== PC 34:1 ==

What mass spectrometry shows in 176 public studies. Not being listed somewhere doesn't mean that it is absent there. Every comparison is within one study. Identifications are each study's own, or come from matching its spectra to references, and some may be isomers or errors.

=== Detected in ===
• blood plasma (Homo sapiens) — 24 studies
• liver (Mus musculus) — 15 studies
• blood serum (Homo sapiens) — 11 studies
• blood plasma (Mus musculus) — 9 studies
• feces (Homo sapiens) — 5 studies
• blood serum (Mus musculus) — 5 studies
• blood plasma (Rattus norvegicus) — 5 studies
• brain (Mus musculus) — 4 studies
• skeletal muscle (Mus musculus) — 4 studies
• cerebral cortex (Mus musculus) — 4 studies
• head (Drosophila melanogaster) — 3 studies
• kidney (Mus musculus) — 3 studies
• cecal contents (Mus musculus) — 3 studies
• retina (Mus musculus) — 3 studies
• sciatic nerve (Mus musculus) — 3 studies
• blood serum (Rattus norvegicus) — 3 studies
• breast cancer cell lines (Homo sapiens) — 2 studies
• kidney cancer cell lines (Homo sapiens) — 2 studies
• liver cancer cell lines (Homo sapiens) — 2 studies
• prostate cancer cell lines (Homo sapiens) — 2 studies
• stomach cancer cell lines (Homo sapiens) — 2 studies
• thyroid cancer cells (Homo sapiens) — 2 studies
• urinary tract cancer cells (Homo sapiens) — 2 studies
• subcutaneous adipose tissue (Homo sapiens) — 2 studies
• urine (Homo sapiens) — 2 studies
• white adipose tissue (Homo sapiens) — 2 studies
• Huh-7 Lok cells (Homo sapiens) — 2 studies
• liver (Homo sapiens) — 2 studies
• iPSC-derived microglia (Homo sapiens) — 2 studies
• feces (Mus musculus) — 2 studies
• peritoneal macrophages (Mus musculus) — 2 studies
• bone marrow-derived macrophages (Mus musculus) — 2 studies
• basal ganglia (Mus musculus) — 2 studies
• cerebellum (Mus musculus) — 2 studies
• hippocampus (Mus musculus) — 2 studies
• hypothalamus (Mus musculus) — 2 studies
• medulla (Mus musculus) — 2 studies
• midbrain (Mus musculus) — 2 studies
• olfactory bulb (Mus musculus) — 2 studies
• pons (Mus musculus) — 2 studies
• thalamus (Mus musculus) — 2 studies
• lung airways (Mus musculus) — 2 studies
• liver (Rattus norvegicus) — 2 studies
• feces (microbial community with Homo sapiens) — 2 studies
• eggs (Aedes albopictus) — 1 study
• bulb (Allium sativum) — 1 study
• shoot (Arabidopsis thaliana) — 1 study
• leaf (Arabidopsis thaliana) — 1 study
• root (Arabidopsis thaliana) — 1 study
• blood plasma (Bos taurus) — 1 study
• follicular fluid (Bos taurus) — 1 study
• blood serum (Bos taurus) — 1 study
• duodenum (Canis lupus familiaris) — 1 study
• ileum (Canis lupus familiaris) — 1 study
• colon (Canis lupus familiaris) — 1 study
• rectum (Canis lupus familiaris) — 1 study
• blood plasma (Canis lupus familiaris) — 1 study
• skeletal muscle (Danio rerio) — 1 study
• larva (Danio rerio) — 1 study
• fruit (Fragaria x ananassa) — 1 study
• autonomic ganglia cancer cell lines (Homo sapiens) — 1 study
• biliary tract cancer cell lines (Homo sapiens) — 1 study
• bone cancer cell lines (Homo sapiens) — 1 study
• central nervous system cancer cell lines (Homo sapiens) — 1 study
• endometrium cancer cell lines (Homo sapiens) — 1 study
• haematopoietic and lymphoid cancer cell lines (Homo sapiens) — 1 study
• large intestine cancer cell lines (Homo sapiens) — 1 study
• lung cancer cell lines (Homo sapiens) — 1 study
• esophagus cancer cell lines (Homo sapiens) — 1 study
• ovary cancer cell lines (Homo sapiens) — 1 study
• pancreas cancer cell lines (Homo sapiens) — 1 study
• pleura cancer cell lines (Homo sapiens) — 1 study
• salivary gland cancer cell lines (Homo sapiens) — 1 study
• skin cancer cell lines (Homo sapiens) — 1 study
• soft tissue cancer cell lines (Homo sapiens) — 1 study
• upper aerodigestive tract cancer cell lines (Homo sapiens) — 1 study
• MDA-MB-468 cells (Homo sapiens) — 1 study
• visceral adipose tissue (Homo sapiens) — 1 study
• adipocytes (Homo sapiens) — 1 study
• bronchoalveolar lavage fluid (Homo sapiens) — 1 study
• Huh7 cells (Homo sapiens) — 1 study
• GSC 8-11 cells (Homo sapiens) — 1 study
• pancreatic cyst fluid (Homo sapiens) — 1 study
• skeletal muscle (Homo sapiens) — 1 study
• muscle (Homo sapiens) — 1 study
• cerebrospinal fluid (Homo sapiens) — 1 study
• AML cell lines (Homo sapiens) — 1 study
• B-cell ALL cell lines (Homo sapiens) — 1 study
• B-cell lymphoma cell lines (Homo sapiens) — 1 study
• CML cell lines (Homo sapiens) — 1 study
• Ewing sarcoma cell lines (Homo sapiens) — 1 study
• T-cell ALL cell lines (Homo sapiens) — 1 study
• T-cell lymphoma cell lines (Homo sapiens) — 1 study
• bile duct cancer cell lines (Homo sapiens) — 1 study
• chondrosarcoma cell lines (Homo sapiens) — 1 study
• colorectal cancer cell lines (Homo sapiens) — 1 study
• endometrial cancer cell lines (Homo sapiens) — 1 study
• esophageal cancer cell lines (Homo sapiens) — 1 study
• giant cell tumor cells (Homo sapiens) — 1 study
• glioma cells (Homo sapiens) — 1 study
• other leukemia cell lines (Homo sapiens) — 1 study
• NSCLC cell lines (Homo sapiens) — 1 study
• small cell lung cancer cells (Homo sapiens) — 1 study
• Burkitt lymphoma cell lines (Homo sapiens) — 1 study
• diffuse large B-cell lymphoma cell lines (Homo sapiens) — 1 study
• Hodgkin lymphoma cell lines (Homo sapiens) — 1 study
• medulloblastoma cell lines (Homo sapiens) — 1 study
• melanoma cell lines (Homo sapiens) — 1 study
• mesothelioma cell lines (Homo sapiens) — 1 study
• multiple myeloma cells (Homo sapiens) — 1 study
• neuroblastoma cell lines (Homo sapiens) — 1 study
• osteosarcoma cell lines (Homo sapiens) — 1 study
• ovarian cancer cell lines (Homo sapiens) — 1 study
• pancreatic cancer cell lines (Homo sapiens) — 1 study
• soft tissue sarcoma cells (Homo sapiens) — 1 study
• upper aerodigestive cancer cells (Homo sapiens) — 1 study
• K562 cells (Homo sapiens) — 1 study
• iPSC-derived cardiomyocytes (Homo sapiens) — 1 study
• BT-549 cells (Homo sapiens) — 1 study
• jejunum lumen (Homo sapiens) — 1 study
• melanoma xenograft tumor (Homo sapiens with Mus musculus) — 1 study
• esophagus (Homo sapiens) — 1 study
• prostate (Homo sapiens) — 1 study
• 22Rv1 cells (Homo sapiens) — 1 study
• BE(1)N cells (Homo sapiens) — 1 study
• BE(2) cells (Homo sapiens) — 1 study
• CHLA-122 cells (Homo sapiens) — 1 study
• CHLA-136 cells (Homo sapiens) — 1 study
• CHLA-15 cells (Homo sapiens) — 1 study
• CHLA-20 cells (Homo sapiens) — 1 study
• COG-N-144 cells (Homo sapiens) — 1 study
• COG-N-145 cells (Homo sapiens) — 1 study
• induced pluripotent stem cells (Homo sapiens) — 1 study
• pluripotent stem cells (Homo sapiens) — 1 study
• definitive endoderm (Homo sapiens) — 1 study
• anterior foregut endoderm (Homo sapiens) — 1 study
• lung progenitor cells (Homo sapiens) — 1 study
• hepatocytes (Homo sapiens) — 1 study
• HCT116 cells (Homo sapiens) — 1 study
• umbilical cord blood plasma (Homo sapiens) — 1 study
• cord blood plasma (Homo sapiens) — 1 study
• HOG cells (Homo sapiens) — 1 study
• brain organoids (Homo sapiens) — 1 study
• HepG2 cells (Homo sapiens) — 1 study
• prostate cell lines (Homo sapiens) — 1 study
• adipose stem cells (Homo sapiens) — 1 study
• intestinal lumen (Homo sapiens) — 1 study
• stool (Homo sapiens) — 1 study
• HEK293T cells (Homo sapiens) — 1 study
• superior frontal grey matter (Homo sapiens) — 1 study
• superior frontal white matter (Homo sapiens) — 1 study
• superior parietal grey matter (Homo sapiens) — 1 study
• superior parietal white matter (Homo sapiens) — 1 study
• neutrophils (Homo sapiens) — 1 study
• thyroid (Homo sapiens) — 1 study
• hippocampus (Homo sapiens) — 1 study
• HCT116 spheroids (Homo sapiens) — 1 study
• HT-29 spheroids (Homo sapiens) — 1 study
• MIA PaCa-2 cells (Homo sapiens) — 1 study
• frontal cortex (Homo sapiens) — 1 study
• blood (Homo sapiens) — 1 study
• peritoneal fluid (Homo sapiens) — 1 study
• foreskin fibroblasts (Homo sapiens with human cytomegalovirus) — 1 study
• foreskin fibroblasts (Homo sapiens) — 1 study
• foreskin fibroblasts (Homo sapiens with Human betaherpesvirus 5) — 1 study
• umbilical vein endothelial cells (Homo sapiens) — 1 study
• ARPE-19 cells (Homo sapiens) — 1 study
• MRC-5 cells (Homo sapiens) — 1 study
• MRC-9 cells (Homo sapiens) — 1 study
• HEK293 cells (Homo sapiens) — 1 study
• glioblastoma stem cells (Homo sapiens) — 1 study
• microglia (Homo sapiens) — 1 study
• A549 cells (Homo sapiens) — 1 study
• foreskin fibroblasts (Human betaherpesvirus 5) — 1 study
• umbilical vein endothelial cells (Human betaherpesvirus 5) — 1 study
• ARPE-19 cells (Human betaherpesvirus 5) — 1 study
• MRC-5 cells (Human betaherpesvirus 5) — 1 study
• MRC-9 cells (Human betaherpesvirus 5) — 1 study
• leaf (Lactuca sativa) — 1 study
• fruit (Malus domestica) — 1 study
• juvenile whole animal (Metacarcinus magister) — 1 study
• whole animal (Metacarcinus magister) — 1 study
• adrenal gland (Mus musculus) — 1 study
• brown adipose tissue (Mus musculus) — 1 study
• ear skin (Mus musculus) — 1 study
• small intestine (Mus musculus) — 1 study
• testis (Mus musculus) — 1 study
• white adipose tissue (Mus musculus) — 1 study
• embryonic fibroblasts (Mus musculus) — 1 study
• embryonic stem cells (Mus musculus) — 1 study
• induced pluripotent stem cells (Mus musculus) — 1 study
• proximal small intestine (Mus musculus) — 1 study
• distal small intestine (Mus musculus) — 1 study
• dorsal root ganglion (Mus musculus) — 1 study
• epididymal adipose tissue (Mus musculus) — 1 study
• cecum (Mus musculus) — 1 study
• cecum (Mus musculus with Bacteroides thetaiotaomicron) — 1 study
• RAW264.7 cells (Mus musculus) — 1 study
• entorhinal cortex (Mus musculus) — 1 study
• primary visual cortex (Mus musculus) — 1 study
• cortical neurons (Mus musculus) — 1 study
• activated B cells (Mus musculus) — 1 study
• CH12 cells (Mus musculus) — 1 study
• C2C12 cells (Mus musculus) — 1 study
• blood serum (Mus musculus with Toxoplasma gondii) — 1 study
• heart (Mus musculus) — 1 study
• spinal cord (Mus musculus) — 1 study
• adipose tissue (Mus musculus) — 1 study
• lung (Mus musculus) — 1 study
• embryonic cerebral cortex (Mus musculus) — 1 study
• CD4+ T cells (Mus musculus) — 1 study
• portal vein plasma (Mus musculus) — 1 study
• microglia (Mus musculus) — 1 study
• cortex (Mus musculus) — 1 study
• leaf (Ocimum basilicum) — 1 study
• blood serum (Oncorhynchus mykiss) — 1 study
• supraspinatus muscle (Rattus norvegicus) — 1 study
• distal colon (Rattus norvegicus) — 1 study
• colon (Rattus norvegicus) — 1 study
• intestinal neoplasm (Rattus norvegicus) — 1 study
• hippocampus (Rattus norvegicus) — 1 study
• gastrocnemius muscle (Rattus norvegicus) — 1 study
• heart (Rattus norvegicus) — 1 study
• kidney (Rattus norvegicus) — 1 study
• lung (Rattus norvegicus) — 1 study
• brown adipose tissue (Rattus norvegicus) — 1 study
• white adipose tissue (Rattus norvegicus) — 1 study
• cultured cells (Saccharomyces cerevisiae) — 1 study
• adult female worms (Schistosoma mansoni) — 1 study
• fruit (Solanum lycopersicum) — 1 study
• cultured cells (Trypanosoma brucei brucei) — 1 study

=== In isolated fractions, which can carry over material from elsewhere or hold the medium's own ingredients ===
• corpus luteum, lipid droplets (Bos taurus) — 1 study
• endometrial mesenchymal stem cells, culture medium (Homo sapiens) — 1 study
• blood plasma, HDL (Homo sapiens) — 1 study
• frontal cortex, extracellular vesicles (Homo sapiens) — 1 study
• RAW264.7 cells, dense microsomes (Mus musculus) — 1 study
• RAW264.7 cells, mitochondria (Mus musculus) — 1 study
• RAW264.7 cells, nucleus (Mus musculus) — 1 study
• RAW264.7 cells, plasma membrane (Mus musculus) — 1 study
• culture medium (Mus musculus) — 1 study
• skeletal muscle, mitochondria (Mus musculus) — 1 study
• gastrocnemius muscle, mitochondria (Rattus norvegicus) — 1 study

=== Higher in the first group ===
• lauric acid-rich diet vs normal chow, both with vehicle, in plasma of female mice with experimental autoimmune encephalomyelitis: 1.5x (n=9)
• Sob-AM2 chow vs control chow in Cre-positive mice, 18 weeks after tamoxifen, in serum of Plp1-iCKO-Myrf mice: 2x (n=8)
• exclusive enteral nutrition diet vs omnivore diet, in stool of healthy adult volunteers: 2.5x (n=10)
• diabetic kidney disease vs healthy control, in urine of adult human donors: 3.6x (n=15)
• 8 weeks of endurance training vs sedentary control, in white adipose tissue of adult male F344 rats: 1.9x (n=5)

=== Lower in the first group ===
• high-fat diet with placebo vs chow diet, in plasma of C57BL/6J mice from Jackson Laboratory: 1.5x (n=3)
• vancomycin vs placebo, both on high-fat diet, in cecal contents of C57BL/6J mice: 1.7x (n=4)
• age 24 months vs birth, in feces of infants and young children: 12x (n=40)
• Alport syndrome vs diabetic kidney disease, in urine of adult human donors: 4.2x (n=15)